# CG8188 (Ubiquitin-conjugating enzyme E2 S) in Drosophila melanogaster

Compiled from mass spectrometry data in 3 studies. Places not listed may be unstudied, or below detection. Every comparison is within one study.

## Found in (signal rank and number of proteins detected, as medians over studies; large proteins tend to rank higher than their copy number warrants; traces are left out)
preblastoderm embryo extract: no. 1100 of 2500 (1 study)
S2R+ cells: no. 2700 of 4200 (1 study)
testis: no. 3500 of 5700 (1 study)

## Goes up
Fl(2)d knockdown vs lacZ control knockdown — Drosophila S2R+ cells — 1.6-fold (n=4)